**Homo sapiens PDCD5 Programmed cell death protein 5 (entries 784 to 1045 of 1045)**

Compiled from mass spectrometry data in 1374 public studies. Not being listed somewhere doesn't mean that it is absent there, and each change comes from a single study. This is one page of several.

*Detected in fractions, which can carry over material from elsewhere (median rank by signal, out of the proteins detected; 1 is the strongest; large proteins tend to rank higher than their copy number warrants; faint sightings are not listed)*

hippocampus, lysis buffer extract [no. 180 of 4300 (1 study)]
MDA-MB-231 cells, membranes [no. 200 of 4300 (1 study)]
HEK293 cells, cytosol [no. 150 of 2200 (2 studies, 140 to 160)]
HEK293 cells, culture medium [no. 180 of 2500 (1 study)]
IMR-90 cells, soluble fraction [no. 330 of 7100 (1 study)]
PANC-1 cells, culture medium [no. 210 of 2800 (1 study)]
MDS-L cells, nucleus [no. 200 of 2400 (1 study)]
MIA PaCa-2 cells, soluble fraction [no. 190 of 2000 (1 study)]
MDA-MB-231 cells, cytosol [no. 280 of 4200 (1 study)]
brain microvascular endothelial cells, culture medium [no. 180 of 1700 (1 study)]
HEK293 cells, soluble fraction [no. 320 of 4300 (1 study)]
iPSC-derived motor neurons, synaptosomes [no. 280 of 3300 (1 study)]
stomach, ultrafiltrate below 10 kDa [no. 230 of 1700 (1 study)]
U937 cells, culture medium [no. 270 of 2100 (1 study)]
neuroblastoma tumoroids, culture medium [no. 220 of 1200 (1 study)]
LS1034 cells, culture medium [no. 490 of 5700 (1 study)]
WI-26 fibroblasts, culture medium [no. 300 of 2000 (1 study)]
MIA PaCa-2 cells, culture medium [no. 360 of 2600 (2 studies, 350 to 370)]
SW480 cells, culture medium [no. 430 of 3700 (2 studies, 290 to 570)]
hippocampus, RIPA buffer extract [no. 470 of 4200 (1 study)]
breast cancer cell lines, culture medium [no. 280 of 1500 (1 study)]
H1299 cells, extracellular vesicles [no. 180 of 640 (1 study)]
KM12L4a cells, culture medium [no. 380 of 2700 (1 study)]
BLaER1 cells, chromatin [no. 520 of 4800 (1 study)]
MEG-01 cells, secretome [no. 360 of 2300 (1 study)]
HEK293 cells, extracellular vesicles [no. 220 of 770 (1 study)]
pancreatic cancer cell lines, culture medium [no. 520 of 4100 (1 study)]
lung cancer cell lines, culture medium [no. 520 of 4100 (1 study)]
colorectal cancer cell lines, culture medium [no. 520 of 4100 (1 study)]
HBEC34-KT cells, culture medium [no. 310 of 1400 (1 study)]
apoptotic bodies, extracellular vesicles [no. 400 of 2200 (1 study)]
glioblastoma cells, culture medium [no. 440 of 2400 (1 study)]
iPSC-derived astrocytes, culture medium [no. 510 of 3100 (1 study)]
MIA PaCa-2 cells, membranes [no. 450 of 2300 (1 study)]
pancreatic ductal adenocarcinoma cells, secretome [no. 530 of 3100 (1 study)]
LAPC-4 cells, extracellular vesicles [no. 720 of 5600 (1 study)]
retina, lysis buffer extract [no. 640 of 4400 (1 study)]
HEK293F cells, cytoplasm [no. 740 of 5700 (1 study)]
BEAS-2B cells, cytoplasm [no. 660 of 3800 (1 study)]
foreskin fibroblasts, cytoplasm [no. 810 of 5900 (1 study)]
Huh7 cells, culture medium [no. 400 of 1400 (1 study)]
THP-1 cells, culture medium [no. 480 of 2000 (1 study)]
engineered vascular tissue, soluble extract [no. 990 of 8100 (1 study)]
colorectal cancer organoids, culture medium [no. 670 of 3700 (1 study)]
fibroblasts, cytosol [no. 870 of 6100 (1 study)]
HL-60 cells, nucleus [no. 490 of 1900 (1 study)]
fibroblasts, cytosol (Homo sapiens with Murine respirovirus) [no. 880 of 5900 (1 study)]
HCT116 cells, culture medium [no. 570 of 2500 (1 study)]
cancer-associated fibroblasts, culture medium [no. 740 of 4100 (1 study)]
NBL-S cells, plasma membrane [no. 810 of 4800 (1 study)]
iPSC-derived cardiomyocytes, culture medium [no. 460 of 1500 (1 study)]
fibroblasts, culture medium [no. 490 of 1700 (1 study)]
BxPC-3 cells, culture medium [no. 610 of 2600 (1 study)]
HEK293T cells, extracellular vesicles [no. 710 of 3400 (2 studies, 570 to 850)]
fibroblasts, mitochondria-enriched membranes [no. 680 of 3100 (1 study)]
HS-5 cells, culture medium [no. 550 of 1900 (1 study)]
umbilical vein endothelial cells, mitochondria (Homo sapiens with Acinetobacter baumannii) [no. 640 of 2600 (1 study)]
SU-DHL-5 cells, chromatin [no. 750 of 3400 (1 study)]
dental pulp stem cells, culture medium [no. 630 of 2300 (1 study)]
3D bone model, culture medium [no. 660 of 2300 (1 study)]
fetal cortex cerebroids, cellular CHAPS-soluble fraction [no. 730 of 2700 (1 study)]
HEK293 cells, mitochondria [no. 830 of 3400 (3 studies, 490 to 1000)]
myotubes, culture medium [no. 720 of 2500 (1 study)]
Jurkat cells, extracellular vesicles [no. 990 of 4600 (1 study)]
NGP cells, plasma membrane [no. 1100 of 5500 (1 study)]
SK-N-BE(2)-C cells, plasma membrane [no. 1000 of 4900 (1 study)]
HEK293 cells, nucleoplasm [no. 910 of 3700 (2 studies, 860 to 960)]
MDA-MB-231 cells, culture medium [no. 820 of 3000 (1 study)]
HEK293F cells, cytosol [no. 830 of 2900 (1 study)]
HNSCC cell lines, culture medium [no. 850 of 3000 (1 study)]
iPSC-derived astrocytes, extracellular vesicles (Homo sapiens with JC polyomavirus) [no. 950 of 3600 (1 study)]
angular gyrus, sarkosyl-insoluble fraction [no. 1000 of 4000 (1 study)]
iPSC-derived astrocytes, extracellular vesicles [no. 970 of 3600 (1 study)]
IMR-5 cells, plasma membrane [no. 1100 of 4500 (1 study)]
neuroblastoma xenograft, plasma membrane [no. 1100 of 4400 (1 study)]
ASC52telo cells, extracellular vesicles [no. 1000 of 3700 (1 study)]
induced pluripotent stem cells, mitochondria-enriched membranes [no. 980 of 3300 (1 study)]
U2OS cells, mitochondria-enriched membranes [no. 1100 of 3900 (1 study)]
naive pluripotent stem cells, chromatin [no. 1400 of 5600 (1 study)]
NLF cells, plasma membrane [no. 1300 of 4300 (1 study)]
NB-EBC1 cells, plasma membrane [no. 1400 of 5000 (1 study)]
A549 cells, early endosomes (Homo sapiens with Influenza A virus) [no. 1900 of 7400 (1 study)]
A549 cells, late endosomes (Homo sapiens with Influenza A virus) [no. 2100 of 7200 (1 study)]

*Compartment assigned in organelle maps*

cytosol [U2OS cells, SGBS adipocytes, SGBS preadipocytes, THP-1 cells, iNeurons, A549 cells]
cytoplasm [MRC-5 cells, liver]

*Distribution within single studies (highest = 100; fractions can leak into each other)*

haematopoietic and lymphoid cancer cell lines 100, bone cancer cell lines 69, kidney cancer cell lines 51, lung cancer cell lines 45, down to upper aerodigestive tract cancer cell lines 26
HCC1187 cells 100, BT-549 cells 86, SK-BR-3 cells 85, HCC1954 cells 83, down to HCC70 cells 56
MDA-MB-157 cells 100, CAL-51 cells 60, SUM149PT cells 59, HCC1143 cells 54, down to HCC1419 cells 37
HCC1599 cells 100, BT-549 cells 47, HCC1937 cells 43, MDA-MB-231 cells 41, down to HCC2157 cells 28
HT-29 cells 100, RKO cells 50, induced pluripotent stem cells 48
UT-7 cells 100, U-937 cells 71, SET-2 cells 66, MV4-11 cells 61, down to ML-2 cells 17
RPMI-7951 cells 100, SK-MEL-1 cells 82, A375 cells 79, SH-4 cells 51, down to SK-MEL-3 cells 46
COR-L24 cells 100, TT cells 56, SU.86.86 cells 46, KYSE-270 cells 42
fractions of trophectoderm stem cells: whole 100, extracellular vesicles 52
HEK293T cells 100, Jurkat cells 59, SK-N-AS cells 37, CAL-33 cells 34
HEK293T cells 100, RPE1 cells 62, HCT116 cells 58, U2OS cells 55
HLE cells 100, SNU-182 cells 80, PH5CH hepatocytes 73, HLF cells 73, down to HuH-6 cells 21
BLM cells 100, K562 cells 90, NCI-H2030 cells 75, SK-MEL-147 cells 60, down to SK-MEL-2 cells 35
PANC-1 cells 100, MIA PaCa-2 cells 60, SW1990 cells 49, Panc 10.05 cells 46, down to AsPC-1 cells 22
A549 cells 100, K562 cells 90, GAMG cells 65, HEK293 cells 54, down to LNCaP cells 24
PH5CH-LTm cells 100, HLE cells 98, SNU-182 cells 78, PH5CM-LTb1 cells 77, down to Huh-6 cells 21
NCI-H23 cells culture medium 100, NCI-H1975 cells culture medium 49, NCI-H1437 cells culture medium 34
PANC-1 cells 100, PANC-1 and stellate cell co-culture 92, pancreatic stellate cells 3
PANC-1 cells 100, PANC-1 and stellate cell co-culture 89, pancreatic stellate cells 24
JHOC-5 cells 100, OVSAHO cells 86, NIH:OVCAR-3 cells 49, KURAMOCHI cells 48, down to CaOV3 cells 35
fractions of neural stem cells: cytosol 100, whole 90, nucleus 43
MOLM-16 cells 100, K562 cells 46, NOMO-1 cells 36
fractions of MDA-MB-231 cells: large extracellular vesicles 100, blebbisomes 26, motile vesicles 25, small extracellular vesicles 24

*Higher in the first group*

primary human brain astrocytes cultured from healthy cortical tissue; SARS-CoV-2 infection vs mock: 1.4x (n=3)
primary B cells isolated from human peripheral blood and cultured; EBV infection (2 days) vs uninfected: 1.5x (n=3)
primary B cells isolated from human peripheral blood and cultured; EBV infection (4 days) vs uninfected: 1.7x (n=3)
primary B cells isolated from human peripheral blood and cultured; EBV infection (7 days) vs uninfected: 1.7x (n=3)
primary B cells isolated from human peripheral blood and cultured; EBV infection (14 days) vs uninfected: 1.7x (n=3)
primary B cells isolated from human peripheral blood and cultured; EBV infection (28 days) vs uninfected: 1.5x (n=3)
surgically resected breast tissue from patients with triple-negative breast cancer; triple-negative breast tumor vs matched adjacent non-tumor tissue: 1.8x (n=9)
human BT-549 breast cancer cells vs human MCF-10A breast epithelial cells; BT-549 triple-negative breast cancer cells vs non-tumorigenic MCF-10A cells: 1.6x (n=9)
human Calu-3 cells; SARS-CoV-2 infection (24 h) vs mock: 1.9x (n=3)
primary chronic lymphocytic leukemia B cells from peripheral blood of patients, cultured ex vivo; 48 h after BCR stimulation vs before stimulation: 1.9x (n=6)
primary chronic lymphocytic leukemia B cells from peripheral blood of patients, cultured ex vivo; 96 h after BCR stimulation vs before stimulation: 1.6x (n=6)
laser-microdissected epithelial cells from human fallopian tube lesions and high-grade serous carcinoma; invasive carcinoma vs FOXJ1-negative epithelium: 1.7x (n=6)
crude chromatin fraction of human HEK293 cells; heat shock vs control: 2.2x (n=3)
crude chromatin fraction of human HEK293 cells; heat shock followed by recovery vs control: 1.8x (n=3)
immature hepatocytes (day 16 of differentiation) derived from human embryonic stem cells; HNF4A DNA-binding domain deletion vs wild type, at day 16: 1.7x (n=4)
human HT-29 colorectal adenocarcinoma cells; 25 µM mitragynine (24 h) vs DMSO vehicle: 2x (n=5)
H9 human embryonic stem cells differentiating into induced neurons by NGN2 induction; day 4 vs day 0 of neuronal differentiation: 1.4x (n=2)
H9 human embryonic stem cells differentiating into induced neurons by NGN2 induction; day 6 vs day 0 of neuronal differentiation: 1.5x (n=2)
H9 human embryonic stem cells differentiating into induced neurons by NGN2 induction; day 10 vs day 0 of neuronal differentiation: 1.4x (n=2)
H9 human embryonic stem cells differentiating into induced neurons by NGN2 induction; day 12 vs day 0 of neuronal differentiation: 1.3x (n=2)
macrophages differentiated from human induced pluripotent stem cells; IFNγ plus LPS vs IL-4 (48 h): 1.5x (n=3)
lysosomes isolated by Lyso-IP from human K562 CRISPRi cells (total lysosomal extract); ATP6V1E1 knockdown vs non-targeting control: 1.8x (n=3)
kidney organoids differentiated from human induced pluripotent stem cells; day 34 vs day 22 of differentiation: 1.6x (n=3)
liver tissue of hepatocellular carcinoma patients; hepatocellular carcinoma tumor vs matched adjacent non-tumor tissue: 2.2x (n=8)
surgically resected lung tissue from lung adenocarcinoma patients; lung adenocarcinoma vs matched adjacent normal lung: 1.6x (n=22)
serum-free culture medium of human MDA-MB-231 breast cancer cells; palbociclib (7 days) vs DMSO: 1.4x (n=3)
WHO grade I meningioma tumour tissue from patients; formalin-fixed paraffin-embedded vs fresh frozen preservation: 2.5x (n=8)
human MO3.13 oligodendroglial cell line; PMA (96 h) vs untreated: 1.8x (n=3)
chromatin-enriched fraction of human H9 naive pluripotent stem cells; DNMT3L knockout vs wild type: 1.6x (n=3)
human induced pluripotent stem cell-derived retinal pigment epithelium monolayers; 12 h after enzymatic dissociation vs undissociated monolayer: 1.4x (n=3)
human induced pluripotent stem cell-derived retinal pigment epithelium monolayers; 48 h after enzymatic dissociation vs undissociated monolayer: 1.5x (n=3)
in vitro differentiated human SGBS adipocytes; 10 µM TBBPA vs DMSO (8 days): 1.8x (n=4)
in vitro differentiated human SGBS adipocytes; 10 µM TBBPS vs DMSO (8 days): 2.4x (n=4)
post-mortem middle temporal lobe grey matter from human donors; early-onset Alzheimer's disease vs age-matched cognitively unimpaired younger controls: 1.6x (n=11)
human UM-Chor1 chordoma cells expressing Cas9; TBXT-inhibiting DARPin D4 vs control DARPin E3_5, both with IGFBP3 knockout: 1.9x (n=3)

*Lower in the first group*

human A1847 ovarian cancer cells; dBET6-resistant vs parental: 1.6x (n=4)
human ASC/TERT1 adipose-derived mesenchymal stem cells carrying an empty vector; osteogenic induction for 14 days vs growth medium (day 0), mock control cells: 1.8x (n=3)
human CD4+ T cells infected in vitro with wild-type HIV-1; tazemetostat vs DMSO, wild-type HIV-1 infection: 1.9x (n=6)
10-week cortical organoids differentiated from human induced pluripotent stem cells vs human induced pluripotent stem cells (UCLiOO017-A-1 line); cortical organoids (BrainPhys medium) vs undifferentiated iPSCs: 1.7x (n=3)
cultured human cells; STM METTL3 inhibitor vs DMSO: 1.3x (n=4)
human HEK293T cells; MG132 vs DMSO in cysteine-free medium: 1.8x (n=4)
human HepG2 cells; 100 µM trigonelline (24 h) vs untreated: 4.9x (n=3)
human HL-60 cells; ATRA (10 µM, 72 h) vs no ATRA, wild type: 1.7x (n=2)
human HMC3 microglial cells; Torin2 (24 h) vs DMSO: 1.6x (n=3)
human HT-1080 fibrosarcoma cells; miR-940 overexpression vs control pre-miR transfection: 1.7x (n=4)
human Huh7 hepatoma cells; MERS-CoV infection (24 h) vs mock: 1.3x (n=3)
proliferative early-passage human IMR90 lung fibroblasts; serum starvation (0.01% FBS, 1 day) vs complete medium: 1.7x (n=3)
induced hepatocytes differentiated from human iPSCs in culture vs human induced pluripotent stem cells; induced hepatocytes vs iPSCs, both control: 1.6x (n=5)
day-12 induced neurons derived from human H9 embryonic stem cells; ATG12 knockout vs wild type: 1.6x (n=3)
human iPSC-derived cells carrying doxycycline-inducible NGN2, cultured feeder-free; day 14 of neuronal induction vs undifferentiated iPSCs: 1.5x (n=3)
human NGN3-inducible iPSC-derived neurons (NGN3m line) differentiated in culture; day 5 vs day 3 of doxycycline-induced NGN3 differentiation: 1.9x (n=3)
human Ff-I01 iPSCs differentiated into hepatocyte-like cells in 2D culture; day 4 of differentiation vs day 0 iPSCs: 1.4x (n=2)
human Ff-I01 iPSCs differentiated into hepatocyte-like cells in 2D culture; day 7 of differentiation vs day 0 iPSCs: 3x (n=3)
human Ff-I01 iPSCs differentiated into hepatocyte-like cells in 2D culture; day 9 of differentiation vs day 0 iPSCs: 2.2x (n=3)
human Ff-I01 iPSCs differentiated into hepatocyte-like cells in 2D culture; day 11 of differentiation vs day 0 iPSCs: 2.5x (n=3); this study has 3 more such comparisons
human jejunal enteroids derived from adult stem cells; basal-out suspension culture vs Matrigel culture, both in differentiation medium for 6 days: 1.7x (n=4)
human jejunal enteroids derived from adult stem cells; apical-out suspension culture vs Matrigel culture, both in differentiation medium for 6 days: 1.9x (n=4)
human K562 cells with SNORD98 gene inactivated; PMA vs untreated, in SNORD98-inactivated cells: 1.5x (n=4)
human K562 cells with SNORD91A gene inactivated; PMA vs untreated, in SNORD91A-inactivated cells: 1.8x (n=4)
immortalized human KM155C25 skeletal muscle satellite cells; differentiation day 1 (24 h) vs proliferating myoblasts (day -1): 1.3x (n=3)
immortalized human KM155C25 skeletal muscle satellite cells; differentiation day 2 (48 h) vs proliferating myoblasts (day -1): 1.3x (n=3)
immortalized human KM155C25 skeletal muscle satellite cells; differentiation day 3 (72 h) vs proliferating myoblasts (day -1): 1.5x (n=3)
immortalized human KM155C25 skeletal muscle satellite cells; differentiation day 4 (96 h) vs proliferating myoblasts (day -1): 1.5x (n=3)
RIPA-soluble protein fraction of human liver tissue; severe alcohol-related hepatitis vs healthy liver: 1.6x (n=11)
human LM3 hepatocellular carcinoma cells; MALAT1 knockdown vs negative control: 1.5x (n=3)
human MDA-MB-231 breast cancer cells; palbociclib (7 days) vs DMSO, in serum-containing medium: 1.6x (n=2)
human MO3.13 oligodendroglial cell line; PMA vs untreated: 1.7x (n=3)
iPSC-derived neural stem cells from human donors; 3D neurosphere culture vs 2D monolayer culture: 1.4x (n=5)
human ReNcell neural stem cells differentiated into neurons; day 3 vs day 0 of neuronal induction, 2D culture: 1.6x (n=2)
human ReNcell neural stem cells differentiated into neurons; day 8 vs day 0 of neuronal induction, 2D culture: 1.9x (n=2)
human ReNcell neural stem cells differentiated into neurons; day 18 vs day 0 of neuronal induction, 2D culture: 1.6x (n=2)
human ReNcell neural stem cells differentiated into neurons; day 8 vs day 0 of neuronal induction, 3D culture: 1.8x (n=2)
human ReNcell neural stem cells differentiated into neurons; day 18 vs day 0 of neuronal induction, 3D culture: 2.4x (n=2)
human RPE1 cells arrested in G1 with palbociclib; palbociclib 6 days vs 2 days: 1.3x (n=3)
human SH-SY5Y neuroblastoma cells; retinoic acid (7 days) vs vehicle: 2x (n=3)
human SH-SY5Y neuroblastoma cells; retinoic acid in 10% FBS for 6 days vs undifferentiated: 2x (n=3)
human SH-SY5Y neuroblastoma cells; retinoic acid then retinoic acid plus TPA in 10% FBS for 6 days vs undifferentiated: 1.9x (n=3)
human SH-SY5Y neuroblastoma cells; retinoic acid in 3% FBS for 6 days vs undifferentiated: 1.7x (n=3)
human SH-SY5Y neuroblastoma cells; retinoic acid then retinoic acid plus TPA in 3% FBS for 6 days vs undifferentiated: 1.5x (n=3)
full-thickness skin biopsies from leg wounds of healthy older adults; 2 days after wounding vs 1 day after wounding: 1.4x (n=14)
patient-derived SU-DIPGXIII diffuse midline glioma cells; FB23-2 (8 µM, 24 h) vs DMSO: 1.5x (n=3)
human SW620 colorectal adenocarcinoma cells vs human SW480 colorectal adenocarcinoma cells; SW620 vs SW480 cells: 1.8x (n=3)
PMA-differentiated human THP-1 macrophages vs human THP-1 cells; PMA-differentiated M0 macrophages vs undifferentiated THP-1 monocytes: 1.7x (n=3)
human U1 promonocytic cells latently infected with HIV-1; DON plus prostratin vs untreated: 1.4x (n=3)
human WaGa Merkel cell carcinoma cells; TA shRNA knockdown vs no knockdown, both with doxycycline for 9 days: 1.6x (n=3)
human WaGa Merkel cell carcinoma cells; TA shRNA knockdown vs wild type (10 days): 1.6x (n=3)

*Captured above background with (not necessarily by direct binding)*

streptavidin pull-downs of biotinylated proteins from human cells expressing APEX constructs; APEX-KCNK3 pull-down vs YFP or empty-vector control: quantified only in APEX-KCNK3 (n=3)
streptavidin pull-downs of biotinylated proteins from human cells with doxycycline-inducible TurboID fusions; RAF1 catalytic domain-TurboID vs GFP-TurboID, both in full medium: 2.2x (n=3)
streptavidin pull-downs of biotinylated proteins from fixed human cultured cells; XIST RNA FISH+ labeling vs control: 3.4x (n=3)
Strep-Tactin pull-downs from human HEK293 Flp-In T-REx cells stably expressing Strep-HA tagged bait proteins; PP1alpha pull-down vs GFP alone: 3.8x (n=3)
streptavidin pull-downs of biotinylated proteins from human HEK293 Flp-In T-REx cells carrying BirA*-FLAG-HDLBP; BirA*-FLAG-HDLBP induced (doxycycline) vs uninduced, both with biotin: quantified only in HDLBP BioID (n=2)
streptavidin pull-downs of biotinylated proteins from human HEK293 cells; APEX2-CFTR WT pull-down vs non-transfected cells: 9.4x (n=3)
streptavidin pull-downs of biotinylated proteins from human Flp-In T-REx HEK293 cells; TurboID-SCAPER pull-down vs untagged cells, both with combretastatin A4: 6.2x (n=2)
streptavidin pull-downs of biotinylated proteins from human HEK293 Flp-In T-REx cells; BioID2-RPA1 pull-down vs parental cells without bait, untreated: quantified only in RPA1 untreated (n=3)
streptavidin pull-downs of biotinylated proteins from human HEK293 Flp-In T-REx cells; BioID2-RPA3 pull-down vs parental cells without bait, untreated: quantified only in RPA3 untreated (n=3)
pull-downs from the cytoplasmic fraction of DSP-crosslinked human HEK293-F cells; anti-CCT3 IP vs mock IgG IP, cytoplasmic fraction: 44x (n=4)
pull-downs from the nuclear fraction of DSP-crosslinked human HEK293-F cells; anti-CCT3 IP vs mock IgG IP, nuclear fraction: 7.7x (n=4)
human HEK293T cells, nucleus proximity-labeling samples; BmTyr with Cu labeling vs untransfected: quantified only in BmTyr Cu (n=3)
antibody-guided proximity-labeling pull-downs from human HEK293T cells; anti-TOMM20 antibody vs control IgG: 6.7x (n=3)
human 293T cells expressing APEX2 alone or APEX2-tagged ER exit site components; APEX2-SEC12 vs APEX2 alone, in parental cells: quantified only in PAR SEC12 (n=4)
human 293T cells expressing APEX2 alone or APEX2-tagged ER exit site components; APEX2-SEC13 vs APEX2 alone, in parental cells: quantified only in PAR SEC13 (n=4)
human 293T cells expressing APEX2 alone or APEX2-tagged ER exit site components; APEX2-SEC23B vs APEX2 alone, in parental cells: quantified only in PAR SEC23B (n=4)
human 293T cells expressing APEX2 alone or APEX2-tagged ER exit site components; APEX2-SEC24A vs APEX2 alone, in parental cells: quantified only in PAR SEC24A (n=4); this study has 2 more such comparisons
streptavidin pull-downs from human HEK293T cells; miniTurbo-CSNK1G1 (30 min biotin) vs miniTurbo-V5 alone (60 min biotin): quantified only in CK1γ1 bait (n=3)
streptavidin-bead pull-downs from human HEK293T cell lysate; nucleosome pull-down vs empty beads: quantified only in nucleosome (n=3)
streptavidin-bead pull-downs from human HEK293T cell lysate; chromatosome (unmodified H1.2) pull-down vs empty beads: quantified only in chromatosome unmodified (n=3)
streptavidin pull-downs from paraformaldehyde-fixed human HEK293T cells expressing lamin A, labelled in trans with scFv-APEX2; SunTag-lamin A vs untagged lamin A: 2.3x (n=3)
probe-labelled protein enrichments from human HEK293T cells; N3pSof probe (100 µM) vs DMSO: 3.3x (n=4)
probe-labelled protein enrichments from human HEK293T cells; N3pSof probe (200 µM) vs DMSO: 5.5x (n=4)
streptavidin pull-downs of biotin-labelled proteins from MALT1-knockout Jurkat cells reconstituted with UltraID constructs; UltraID-MALT1 wild type vs UltraID-P2A-MALT1 control: 5.2x (n=3)
streptavidin pull-downs from human SH-SY5Y cells stably expressing myc-APEX2-CCNF; APEX2-CCNF biotinylation with biotin-phenol vs without biotin-phenol: 6.1x (n=3)
streptavidin pull-downs from human U2OS Flp-In T-REx cells expressing TurboID fusions, induced with tetracycline for 24 h; TurboID-Δ133p53β pull-down vs TurboID alone: quantified only in Δ133p53β (n=3)
streptavidin pull-downs of biotin-phenol-labeled proteins from human UW228 medulloblastoma cells expressing FRS2 fusions; FRS2-APEX2 pull-down vs FRS2-mNeonGreen no-APEX control, in serum-free medium: quantified only in APEX2 serum-free (n=3)

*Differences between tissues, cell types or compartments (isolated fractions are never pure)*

Homo sapiens; primary adipocytes vs stromal vascular fraction: 1.6x higher (n=7)
archival FFPE triple-negative breast cancer tissue, laser-microdissected cellular neighborhoods; immune-enriched vs tumor-enriched cellular neighborhood: 1.9x lower (n=4)
Homo sapiens CD4+ T cells; nucleus vs cytosol, resting cells: 3.1x lower (n=3)
Homo sapiens CD4+ T cells; membrane/organelle fraction vs cytosol, resting cells: 2.7x lower (n=3)
Homo sapiens cultured cells; nucleus vs cytoplasm in mock-infected cells: 5.2x lower (n=4)
Homo sapiens HEK293F cells; nuclear fraction vs cytoplasmic fraction: 2.4x lower (n=4)
Homo sapiens; HepG2 cells vs PH5CH hepatocytes: 2.6x lower (n=3)
Homo sapiens; HT-29 cells vs iPSCs: 2.1x higher (n=3)
Homo sapiens; hiPS cells vs HEK293 cells, both carrying inducible KRAB-dCas9: 3.7x lower (n=3)
Homo sapiens; KURAMOCHI vs OVSAHO cells: 1.8x lower (n=6)
Homo sapiens; MCF-7 vs HEK293 cells: 4.6x lower (n=3)
human neural stem cells; nucleus vs whole cell input: 2.1x lower (n=4)
human neural stem cells; nucleus vs cytosol: 2.3x lower (n=4)
Homo sapiens; PC3 vs 22RV1 cells, both vehicle controls in full medium: 3.2x lower (n=2)
human SW480 colorectal cancer cells; small membrane-bound remnants vs cell lysate: quantified only in SW480 lysate (n=3)
Homo sapiens trophectoderm stem cells; extracellular vesicles vs whole cell lysate: 1.8x lower (n=6)
Homo sapiens; whole adipose tissue vs stromal vascular fraction: 1.5x higher (n=7)

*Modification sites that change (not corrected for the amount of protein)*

K105 acetylation (O14737): human HAP1 cells; HDAC3 knockout with catalytically inactive HDAC3 vs wild type: 1.8x lower (n=3)
K20 acetylation (O14737): human HAP1 cells; HDAC3 knockout with catalytically inactive HDAC3 vs wild type: 2x lower (n=3)
K33 acetylation (O14737): human HAP1 cells; HDAC3 knockout with catalytically inactive HDAC3 vs wild type: 1.7x lower (n=3)
K66 acetylation (O14737): human HAP1 cells; HDAC3 knockout with catalytically inactive HDAC3 vs wild type: 1.5x lower (n=3)
K97 acetylation (O14737): human HAP1 cells; HDAC3 knockout with catalytically inactive HDAC3 vs wild type: 1.6x lower (n=3)
K98 ubiquitination (GlyGly-Lys) (O14737): human A549-ACE2 cells; SARS-CoV-2 infection (24 h) vs mock: 4.1x lower (n=4)
S119 phosphorylation (O14737): human H1975 lung adenocarcinoma cells; osimertinib-resistant AZR3 vs sensitive parental, both treated with 50 nM osimertinib for 1 h: 2.1x higher (n=3)
S119 phosphorylation (O14737): human H1975 lung adenocarcinoma cells; osimertinib-resistant AZR4 vs sensitive parental, both treated with 50 nM osimertinib for 1 h: 2.7x higher (n=3)
S119 phosphorylation (O14737): human H1975 lung adenocarcinoma cells; osimertinib-resistant AZR3 vs sensitive parental, both DMSO-treated: 2x higher (n=3)
S119 phosphorylation (O14737): human H1975 lung adenocarcinoma cells; osimertinib-resistant AZR4 vs sensitive parental, both DMSO-treated: 2.7x higher (n=3)
S119 phosphorylation (O14737): human HMEC-1 microvascular endothelial cells; cardiac progenitor cell EVs (30 min) vs PBS: 2.6x higher (n=3)
S119 phosphorylation (O14737): human Jurkat T cells; activation for 15 min vs unstimulated: 4.6x higher (n=3)
S119 phosphorylation (O14737): human Jurkat T cells; activation for 6 h vs unstimulated: 3.6x higher (n=3)
S119 phosphorylation (O14737): human retinal pigment epithelial cells; USP7 inhibitor (4 h) vs untreated: 1.4x lower (n=2)
S119 phosphorylation (O14737): human retinal pigment epithelial cells; okadaic acid vs untreated: 1.5x lower (n=3)
S119 phosphorylation (O14737): differentiated human SGBS adipocytes at day 12 vs human SGBS preadipocytes; differentiated adipocytes (solvent) vs preadipocytes: 5.4x lower (n=4)
S119 phosphorylation (O14737): human SW-480 colorectal adenocarcinoma cells; LB-100 (4 µM, 12 h) vs untreated: 1.7x lower (n=4)
S42 phosphorylation (O14737): human cardiac myocytes (HCM) in culture; 10% serum (10 min) vs untreated: 7.7x higher (n=4)
S51 phosphorylation (O14737): human cardiac myocytes (HCM) in culture; 10% serum (10 min) vs untreated: 1.8x higher (n=4)
S57 phosphorylation (O14737): human cardiac myocytes (HCM) in culture; 10% serum (10 min) vs untreated: 5.4x higher (n=4)
Y125 phosphorylation (O14737): human retinal pigment epithelial cells; USP7 inhibitor (4 h) vs untreated: 1.3x lower (n=2)
Y125 phosphorylation (O14737): human retinal pigment epithelial cells; okadaic acid vs untreated: 1.6x lower (n=3)
Y73 phosphotyrosine (O14737): human TMD8 lymphoma cells expressing BTK; BTK L528W vs wild-type BTK, both DMSO-treated: 2.5x lower (n=2)
Y73 phosphotyrosine (O14737): human TMD8 lymphoma cells expressing BTK; pirtobrutinib vs DMSO in wild-type BTK cells: 2.8x lower (n=2)